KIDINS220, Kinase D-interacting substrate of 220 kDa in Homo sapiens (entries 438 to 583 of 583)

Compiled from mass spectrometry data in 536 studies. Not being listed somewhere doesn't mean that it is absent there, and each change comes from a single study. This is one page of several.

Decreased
* influenza A virus infection (18 h) vs mock, in human A549 cells: 1.5x (n=3)
* prototypic OROV BeAn infection vs mock, in brain organoids derived from human induced pluripotent stem cells: 1.9x (n=3)
* novel reassortant OROV infection vs mock, in brain organoids derived from human induced pluripotent stem cells: 2x (n=3)
* Torin vs DMSO, in cultured human cells (FamC set): 1.3x (n=4)
* Torin vs DMSO, in cultured human cells (FamB set): 1.3x (n=4)
* TSPAN2 overexpression vs CD63 overexpression, in extracellular vesicles from human HEK-293T cells: 3x (n=3)
* iPSC-derived endothelial cells (day 21) vs undifferentiated iPSCs, in human iPSC-derived endothelial cells vs human induced pluripotent stem cells: 2x (n=3)
* passage 0 vs day 17 of differentiation, in human induced pluripotent stem cells differentiated into keratinocytes in culture: 1.7x (n=5)
* day 1 vs day 0 of doxycycline-induced NGN3 differentiation, in human NGN3-inducible iPSC-derived neurons (NGN3m line) differentiated in culture: 2x (n=3)
* day 4 of differentiation vs day 0 iPSCs, in human Ff-I01 iPSCs differentiated into hepatocyte-like cells in 2D culture: 1.5x (n=2)
* PUM2 siRNA vs non-targeting siRNA, in human KGN granulosa tumor cells: 1.8x (n=3)
* differentiation day 3 (72 h) vs proliferating myoblasts (day -1), in immortalized human KM155C25 skeletal muscle satellite cells: 1.4x (n=3)
* differentiation day 4 (96 h) vs proliferating myoblasts (day -1), in immortalized human KM155C25 skeletal muscle satellite cells: 1.5x (n=3)
* hepatocellular carcinoma tumor vs adjacent non-tumor tissue, in liver tissue from patients with hepatocellular carcinoma: 3.8x (n=124)
* STARD7 shRNA knockdown vs control shRNA, in human MCF7 breast cancer cells: 3.2x (n=3)
* crenolanib plus HPI-1 combination vs DMSO control, in human MOLM-14 acute myeloid leukemia cells: 1.3x (n=3)
* 100 nM crenolanib vs DMSO control, in extracellular vesicles secreted by human MOLM-14 acute myeloid leukemia cells: 1.6x (n=3)
* 10 nM crenolanib plus 50 nM HPI-1 vs DMSO control, in extracellular vesicles secreted by human MOLM-14 acute myeloid leukemia cells: 1.5x (n=3)
* day 120 vs day 40 in hSYN1::dTomato+ neurons, in hSYN1::dTomato-positive cells FACS-sorted from telencephalic organoids grown from human H9 dual reporter stem cells: 1.6x (n=3)
* day 59 duct-like organoids vs day 13 pancreatic progenitors, in pancreatic cells differentiated in vitro from human embryonic stem cell line HUES8: 1.4x (n=3)
* 5 uM brequinar (7 days) vs DMSO, in human PaTu-8902 pancreatic cancer cells: 1.5x (n=3)
* STAU1 knockdown vs control, in human RD embryonal rhabdomyosarcoma cells: 1.8x (n=3)
* hypoxia vs normoxia, both at pH 6.4, in human SW1222 colorectal cancer cells: 1.7x (n=3)
* H2O2 (20 min) vs untreated, in chromatin fraction of human U2OS cells: 1.6x (n=4)
* H2O2 (60 min) vs untreated, in chromatin fraction of human U2OS cells: 2.4x (n=4)

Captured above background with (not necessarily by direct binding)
* FLAG-AK2 pull-down vs empty vector pull-down, both SDA crosslinked in cells, in anti-FLAG pull-downs from human 293 cells transfected with FLAG-AK2 vs anti-FLAG pull-downs from human 293 cells transfected with empty vector: 2.8x (n=3)
* HA-SARS-CoV-2 ORF3 pull-down vs control pull-down, in anti-HA pull-downs from human A549 cells expressing HA-tagged viral proteins: 5.2x (n=4)
* CD9-TurboID vs cytosolic TurboID, 240 min biotin, in streptavidin pull-downs of biotinylated proteins from CD9-knockout human A549 lung epithelial cells: 4x (n=3)
* 3xFLAG-AMBRA1 pull-down vs 3xFLAG alone, in anti-FLAG pull-downs from human BT-12 atypical teratoid rhabdoid tumor cells: quantified only in BT12 AMBRA1 (n=5)
* biotin vs no biotin in MyrPalm-BirA* cells, in streptavidin pull-downs from human cells expressing MyrPalm-BirA*: quantified only in MyrPalm plus biotin (n=4)
* biotin labeling vs no biotin, both after bafilomycin A1 pretreatment, in streptavidin pull-downs from human cells expressing miniTurbo-OPTN-GFP: 7.6x (n=4)
* FLAG-ACAD11 pull-down vs empty vector control pull-down, in anti-FLAG pull-downs from human HEK293 cells: 2.7x (n=5)
* PLPBP co-immunoprecipitation vs control IgG, in co-immunoprecipitations from human HEK293 cells: quantified only in PLPBP IP (n=4)
* wild-type iRhom2-3xHA pull-down vs GFP control, in anti-HA immunoprecipitates from human HEK293 cells stably expressing GFP or HA-tagged mouse iRhom2: quantified only in wild-type iRhom2 (n=3)
* EPHB6-BirA*-FLAG pull-down vs YFP-BirA*-FLAG control, in streptavidin pull-downs from human Flp-In T-REx HEK293 cells expressing BirA* fusion proteins, treated with tetracycline and biotin: quantified only in EPHB6 bait (n=3)
* FAME immunoprecipitation vs negative control immunoprecipitation, in immunoprecipitates from human HEK293 cells expressing mouse FAME: quantified only in FAME IP (n=6)
* LYN-miniTurbo pull-down vs GFP-miniTurbo, both DMSO, in streptavidin pull-downs of miniTurbo proximity labelling in human Flp-In T-REx 293 cells: 4.8x (n=3)
* EGFP-MAST1 truncation mast27 pull-down vs EGFP alone, in GFP-Trap pull-downs from human HEK293 cells overexpressing EGFP-tagged constructs: quantified only in MAST1 trunc 27 (n=3)
* EGFP-MAST1 truncation mast116 pull-down vs EGFP alone, in GFP-Trap pull-downs from human HEK293 cells overexpressing EGFP-tagged constructs: quantified only in MAST1 trunc 116 (n=3)
* EGFP-MAST1 truncation mast168 pull-down vs EGFP alone, in GFP-Trap pull-downs from human HEK293 cells overexpressing EGFP-tagged constructs: quantified only in MAST1 trunc 168 (n=3)
* anti-CCT3 IP vs mock IgG IP, nuclear fraction, in pull-downs from the nuclear fraction of DSP-crosslinked human HEK293-F cells: 4.3x (n=4)
* APEX2-SEC13 vs APEX2 alone, in parental cells, in human 293T cells expressing APEX2 alone or APEX2-tagged ER exit site components: quantified only in PAR SEC13 (n=4)
* APEX2-SEC23B vs APEX2 alone, in parental cells, in human 293T cells expressing APEX2 alone or APEX2-tagged ER exit site components: quantified only in PAR SEC23B (n=4)
* miniTurbo-CSNK1G1 (30 min biotin) vs miniTurbo-V5 alone (60 min biotin), in streptavidin pull-downs from human HEK293T cells: 140x (n=3)
* miniTurbo-CSNK1G2 (30 min biotin) vs miniTurbo-V5 alone (60 min biotin), in streptavidin pull-downs from human HEK293T cells: 120x (n=3)
* miniTurbo-CSNK1G3 (30 min biotin) vs miniTurbo-V5 alone (60 min biotin), in streptavidin pull-downs from human HEK293T cells: 210x (n=3)
* ZDHHC20(Y181G) vs wild-type ZDHHC20, both labelled with 18-Bz probe, in probe-labelled, click-enriched proteins from human HEK293T cells overexpressing ZDHHC20: 2.2x (n=4)
* PLD3-FLAG pull-down vs untagged PLD3 control, in anti-FLAG pull-downs from human HEK293T cells co-expressing PLD3 and FICD: quantified only in PLD3-FLAG bait (n=3)
* EPHA2-BirA*-FLAG BioID vs YFP-BirA*-FLAG control, in streptavidin pull-downs from human HEK293 T-REx cells expressing BirA*-FLAG fusions, induced with tetracycline and treated with biotin: quantified only in EPHA2 BioID (n=3)
* anti-G9a pull-down vs control IgG pull-down, in immunoprecipitates from human induced pluripotent stem cells: quantified only in G9a IP (n=3, technical repeats)
* Flag-UBL3 pull-down vs Flag-UBL3 C113/114A mutant pull-down, in anti-FLAG pull-downs from human MDA-MB-231 cells: quantified only in Flag-UBL3 (n=3)
* GFP-PRICKLE1 pull-down vs GFP alone, in anti-GFP pull-downs from human MDA-MB-231 breast cancer cells stably expressing GFP or GFP-PRICKLE1: quantified only in GFP-PRICKLE1 (n=2)
* NDP52 IP vs control IP, both irradiated, in human Group 3 medulloblastoma cells: 76x (n=3)
* MCAM-BirA*-HA pull-down vs Lyn11-BirA*-HA pull-down, in BioID streptavidin pull-downs from human melanoma cells: 2.1x (n=3)
* TYK2-TurboID vs TurboID-GFP-NES, no IFN-α2, in streptavidin pull-downs of biotinylated proteins from human MRC-5/hTERT lung fibroblasts expressing TurboID fusions: 10x (n=3)
* TYK2-TurboID vs TurboID-GFP-NES, both with IFN-α2 for 120 min, in streptavidin pull-downs of biotinylated proteins from human MRC-5/hTERT lung fibroblasts expressing TurboID fusions: 2.4x (n=3)
* BirA*-KRasG12V pull-down vs BirA* alone, cells on plastic dishes, in streptavidin pull-downs from a human pancreatic cell line (KP4, Suit-2 or h6c7) expressing BirA* constructs: quantified only in KRas plastic (n=3)
* endocytosed biotinylated capture vs control capture, hypoxia, in streptavidin pull-downs from patient-derived glioblastoma culture U3047MG: 9x (n=3)
* Flag-VHL pull-down vs control pull-down, in anti-FLAG pull-downs from human RCC4 cells: quantified only in Flag-VHL (n=3)
* APEX2-ULK1-K46I vs APEX2 alone, both tethered to mitochondria, in APEX2 proximity-labelling streptavidin pull-downs from human U2OS Flp-In T-REx cells expressing mitochondria-anchored FRB-FIS1: 3.2x (n=3)
* surface-biotinylated capture vs control capture, hypoxia, in streptavidin pull-downs from human U87MG glioma cells: quantified only in Surface hypoxia (n=3)

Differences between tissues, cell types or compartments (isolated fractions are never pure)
* late vs early endosomes, infected without amphotericin B, in Homo sapiens A549 cells: 1.7x lower (n=3)
* cancer-associated fibroblasts vs cancer cell lines, in Homo sapiens: 1.9x higher (n=3)
* membrane/organelle fraction vs cytosol, resting cells, in Homo sapiens CD4+ T cells: 2.9x higher (n=3)
* FOXJ1-positive vs FOXJ1-negative epithelium, in laser-microdissected epithelial cells from human fallopian tube lesions and high-grade serous carcinoma: 1.6x lower (n=25)
* nuclear fraction vs cytoplasmic fraction, in Homo sapiens HEK293F cells: 6.1x higher (n=4)
* microsomes vs cell lysate, in human HEK293T cells expressing cleavable epitope-tagged REEP5: 2.5x higher (n=3)
* microsomes vs cell lysate, in human HEK293T cells expressing cleavable epitope-tagged SEC61b: 1.6x higher (n=3)
* HT-29 cells vs iPSCs, in Homo sapiens: 1.8x lower (n=3)
* HUVECs vs iPSCs, in Homo sapiens: 4.1x lower (n=3)
* MoVes vs small EVs, in extracellular vesicles from human MDA-MB-231 breast cancer cells: 2x lower (n=3)
* nucleus vs whole cell input, in human neural stem cells: 2.6x higher (n=4)
* nucleus vs cytosol, in human neural stem cells: 4.6x higher (n=4)
* hSYN1::dTomato+ neurons vs SOX2::EGFP+ progenitors at day 40, in Homo sapiens: 1.7x higher (n=3)
* hSYN1::dTomato+ neurons vs SOX2::EGFP+ progenitors at day 60, in Homo sapiens: 2.3x higher (n=3)
* extracellular vesicles vs whole cell lysate, in Homo sapiens trophectoderm stem cells: quantified only in EVs (n=6)

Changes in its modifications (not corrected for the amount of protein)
* K891 ubiquitination (GlyGly-Lys) (Q9ULH0): SARS-CoV-2 infection (24 h) vs mock, in human A549-ACE2 cells: 1.9x higher (n=4)
* S1163 phosphorylation (Q9ULH0): 10% serum (10 min) vs untreated, in human cardiac myocytes (HCM) in culture: 8.2x higher (n=4)
* S1163 phosphorylation (Q9ULH0): 10% serum (10 min) vs untreated, in human ML-1 cells: 2.5x higher (n=4)
* S1329 phosphorylation (Q9ULH0): additional 10% serum (10 min) vs untreated, in human SU-DHL-4 cells: 43x higher (n=4)
* S1349 phosphorylation (Q9ULH0): copanlisib plus subasumstat (24 h) vs vehicle control (24 h), in human pancreatic ductal adenocarcinoma cells: 1.7x lower (n=3)
* S1359 phosphorylation (Q9ULH0): HBSS starvation (1 h) vs fed DMEM, in human A549 cells: 1.9x higher (n=6)
* S1359 phosphorylation (Q9ULH0): 10% serum (10 min) vs untreated, in human ML-1 cells: 35x higher (n=4)
* S1359 phosphorylation (Q9ULH0): cisplatin for 24 h vs untreated, V5-CT45 cells, in human OVCAR5 ovarian cancer cells: 3.1x higher (n=4)
* S1361 phosphorylation (Q9ULH0): cisplatin for 24 h vs untreated, V5-CT45 cells, in human OVCAR5 ovarian cancer cells: 2.6x higher (n=4)
* S1362 phosphorylation (Q9ULH0): HBSS starvation (1 h) vs fed DMEM, in human A549 cells: 1.7x higher (n=6)
* S1362 phosphorylation (Q9ULH0): 10% serum (10 min) vs untreated, in human ML-1 cells: 39x higher (n=4)
* S1365 phosphorylation (Q9ULH0): 10% serum (10 min) vs untreated, in human ML-1 cells: 14x lower (n=4)
* S1526 phosphorylation (Q9ULH0): cisplatin for 24 h vs untreated, V5-CT45 cells, in human OVCAR5 ovarian cancer cells: 2.2x higher (n=4)
* S1555 phosphorylation (Q9ULH0): 30 min anti-IgM stimulation vs unstimulated, both with DMSO solvent, in human BL-2 Burkitt lymphoma cells: 1.5x higher (n=2)
* S1555 phosphorylation (Q9ULH0): CRP-XL (10 µg/ml, 5 min) vs resting, in washed blood platelets from healthy adult volunteers: 1.7x higher (n=5)
* S1555 phosphorylation (Q9ULH0): 10% serum (10 min) vs untreated, in human cardiac myocytes (HCM) in culture: 1.6x higher (n=4)
* S1555 phosphorylation (Q9ULH0): monkeypox virus infection (24 h) vs mock, in human foreskin fibroblast HFF-1 cells: 2.8x higher (n=5)
* S1555 phosphorylation (Q9ULH0): tamoxifen-resistant (TAMR) vs parental, both serum-starved and unstimulated, in human MCF7 breast cancer cells: 9.2x lower (n=3)
* S1555 phosphorylation (Q9ULH0): z-VAD-FMK added to carfilzomib vs carfilzomib alone, in human MM.1S multiple myeloma cells: 2.1x higher (n=3)
* S1555 phosphorylation (Q9ULH0): copanlisib (24 h) vs vehicle control (24 h), in human pancreatic ductal adenocarcinoma cells: 1.7x lower (n=3)
* S1555 phosphorylation (Q9ULH0): copanlisib plus subasumstat (24 h) vs vehicle control (24 h), in human pancreatic ductal adenocarcinoma cells: 1.7x lower (n=3)
* S1555 phosphorylation (Q9ULH0): 8 days vs 0 min of differentiation, in human pluripotent stem cells differentiating into cerebral organoids: 1.3x higher (n=4)
* S1555 phosphorylation (Q9ULH0): MRTX1257 (72 h) vs DMSO, in human SW837 colorectal cancer cells: 1.6x lower (n=4)
* S1574 phosphorylation (Q9ULH0): vvDD-IL2 vaccinia virus infection vs mock, in human PANC-1 pancreatic carcinoma cells: 2.2x lower (n=4)
* S1631 phosphorylation (Q9ULH0): 10% serum (10 min) vs untreated, in human cardiac myocytes (HCM) in culture: 34x higher (n=4)
* S1631 phosphorylation (Q9ULH0): okadaic acid vs untreated, in human retinal pigment epithelial cells: 1.6x higher (n=3)
* S1633 phosphorylation (Q9ULH0): Salmonella infection (30 min) vs uninfected, in human HCT116 cells: 13x higher (n=3)
* S1633 phosphorylation (Q9ULH0): Salmonella infection (2 h) vs uninfected, in human HCT116 cells: 4.7x higher (n=3)
* S1633 phosphorylation (Q9ULH0): Salmonella infection for 2 h vs 30 min, in human HCT116 cells: 2.8x lower (n=3)
* S1633 phosphorylation (Q9ULH0): copanlisib (24 h) vs vehicle control (24 h), in human pancreatic ductal adenocarcinoma cells: 2.4x lower (n=3)
* S1633 phosphorylation (Q9ULH0): copanlisib plus subasumstat (24 h) vs vehicle control (24 h), in human pancreatic ductal adenocarcinoma cells: 2.1x lower (n=3)
* S1633 phosphorylation (Q9ULH0): GLP-1 (100 nM) vs buffer with 10 mM glucose, in human pancreatic islets from an organ donor: 4.6x lower (n=4)
* S1633 phosphorylation (Q9ULH0): semaglutide (100 nM) vs buffer with 10 mM glucose, in human pancreatic islets from an organ donor: 2.8x lower (n=4)
* S1662 phosphorylation (Q9ULH0): vvDD-IL2 vaccinia virus infection vs mock, in human PANC-1 pancreatic carcinoma cells: 2.1x higher (n=4)
* S1681 phosphorylation (Q9ULH0): CRP-XL (10 µg/ml, 5 min) vs resting, in washed blood platelets from healthy adult volunteers: 1.5x higher (n=5)
* S1681 phosphorylation (Q9ULH0): 10% serum (10 min) vs untreated, in human BT-474 cells: 1.6x lower (n=4)
* S1681 phosphorylation (Q9ULH0): cisplatin for 24 h vs untreated, V5-CT45 cells, in human OVCAR5 ovarian cancer cells: 1.8x higher (n=4)
* S1718 phosphorylation (Q9ULH0): 10% serum (10 min) vs untreated, in human cardiac myocytes (HCM) in culture: 2.5x lower (n=4)
* S1718 phosphorylation (Q9ULH0): 10% serum (10 min) vs untreated, in human HepG2 cells: 2.2x lower (n=4)
* S1718 phosphorylation (Q9ULH0): 10% serum (10 min) vs untreated, in human ML-1 cells: 3.3x lower (n=4)
* S882 phosphorylation (Q9ULH0): 30 min anti-IgM stimulation vs unstimulated, both with DMSO solvent, in human BL-2 Burkitt lymphoma cells: 1.6x higher (n=2)
* S882 phosphorylation (Q9ULH0): CRP-XL (10 µg/ml, 5 min) vs resting, in washed blood platelets from healthy adult volunteers: 2.9x higher (n=5)
* S882 phosphorylation (Q9ULH0): cisplatin for 24 h vs untreated, V5-CT45 cells, in human OVCAR5 ovarian cancer cells: 3.5x higher (n=4)
* S882 phosphorylation (Q9ULH0): okadaic acid vs untreated, in human retinal pigment epithelial cells: 1.4x higher (n=3)
* S882 and/or S885 phosphorylation (Q9ULH0): monkeypox virus infection (12 h) vs mock, in human foreskin fibroblast HFF-1 cells: 2.8x higher (n=5)
* S882 and/or T890 phosphorylation (Q9ULH0): brigatinib (2.5 µM, 24 h) vs untreated, in human OVCAR-8 ovarian cancer cells: 2.4x lower (n=3)
* S885 phosphorylation (Q9ULH0): 30 min anti-IgM stimulation vs unstimulated, both with DMSO solvent, in human BL-2 Burkitt lymphoma cells: 1.7x higher (n=2)
* S885 phosphorylation (Q9ULH0): 10% serum (10 min) vs untreated, in human HaCaT cells: 1.6x higher (n=4)
* S885 phosphorylation (Q9ULH0): cisplatin for 24 h vs untreated, V5 control cells, in human OVCAR5 ovarian cancer cells: 3x higher (n=4)
* S885 phosphorylation (Q9ULH0): okadaic acid vs untreated, in human retinal pigment epithelial cells: 1.5x higher (n=3)
* S885 phosphorylation (Q9ULH0): 8 days vs 0 min of differentiation, in human pluripotent stem cells differentiating into cerebral organoids: 1.7x higher (n=4)
* S918 phosphorylation (Q9ULH0): 30 min anti-IgM stimulation vs unstimulated, both with DMSO solvent, in human BL-2 Burkitt lymphoma cells: 1.3x lower (n=2)
* S918 phosphorylation (Q9ULH0): CRP-XL (10 µg/ml, 5 min) vs resting, in washed blood platelets from healthy adult volunteers: 1.6x higher (n=5)
* S918 phosphorylation (Q9ULH0): cisplatin for 24 h vs untreated, V5 control cells, in human OVCAR5 ovarian cancer cells: 2.5x lower (n=4)
* S918 phosphorylation (Q9ULH0): cisplatin for 24 h vs untreated, V5-CT45 cells, in human OVCAR5 ovarian cancer cells: quantified only in CT45 untreated (n=4)
* S918 phosphorylation (Q9ULH0): vvDD-IL2 vaccinia virus infection vs mock, in human PANC-1 pancreatic carcinoma cells: 1.8x lower (n=4)
* S918 phosphorylation (Q9ULH0): DYRK1B-SFB overexpression (doxycycline, 36 h) vs DYRK1B control line, in human RPE1 epithelial cells: 1.5x higher (n=2)
* S918 phosphorylation (Q9ULH0): DYRK1A(WT)-SFB overexpression vs parental, in human RPE-1 retinal pigment epithelial cells: 1.7x higher (n=4)
* S918 phosphorylation (Q9ULH0): kinase-dead DYRK1A(K188R)-SFB vs wild-type DYRK1A-SFB overexpression, in human RPE-1 retinal pigment epithelial cells: 1.7x lower (n=4)
* S918 phosphorylation (Q9ULH0): 4 days vs 0 min of differentiation, in human pluripotent stem cells differentiating into cerebral organoids: 1.4x higher (n=4)
* S918 phosphorylation (Q9ULH0): 8 days vs 0 min of differentiation, in human pluripotent stem cells differentiating into cerebral organoids: 1.8x higher (n=4)
* T1682 phosphorylation (Q9ULH0): Salmonella infection (30 min) vs uninfected, in human HCT116 cells: 1.6x higher (n=3)
* T1682 phosphorylation (Q9ULH0): Salmonella infection (2 h) vs uninfected, in human HCT116 cells: 2.1x higher (n=3)
* T1684 phosphorylation (Q9ULH0): Salmonella infection (30 min) vs uninfected, in human HCT116 cells: 1.6x higher (n=3)
* T1684 phosphorylation (Q9ULH0): Salmonella infection (2 h) vs uninfected, in human HCT116 cells: 2.1x higher (n=3)
* T1684 phosphorylation (Q9ULH0): cisplatin for 24 h vs untreated, V5 control cells, in human OVCAR5 ovarian cancer cells: quantified only in V5 cisplatin 24h (n=4)
* T890 phosphorylation (Q9ULH0): copanlisib plus subasumstat (24 h) vs vehicle control (24 h), in human pancreatic ductal adenocarcinoma cells: 1.7x lower (n=3)
* Y1572 phosphotyrosine (Q9ULH0): BTK L528W vs wild-type BTK, both DMSO-treated, in human TMD8 lymphoma cells expressing BTK: 1.8x higher (n=2)
* Y1572 phosphotyrosine (Q9ULH0): pirtobrutinib vs DMSO in wild-type BTK cells, in human TMD8 lymphoma cells expressing BTK: 1.9x higher (n=2)
* Y1572 phosphotyrosine (Q9ULH0): pirtobrutinib vs DMSO in BTK L528W cells, in human TMD8 lymphoma cells expressing BTK: 1.6x higher (n=3)